**TGGT1_304710 putative eukaryotic peptide chain release factor in Toxoplasma gondii**

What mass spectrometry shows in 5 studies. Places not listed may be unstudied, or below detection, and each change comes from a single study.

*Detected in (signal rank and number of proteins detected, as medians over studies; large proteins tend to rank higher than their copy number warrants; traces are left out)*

* tachyzoites: #420 of 4400 (3 studies, 410 to 530)
* cultured cells: #480 of 2600 (1 study)

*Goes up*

* cultured human cells; Toxoplasma gondii infection vs uninfected: quantified only in infected (n=6)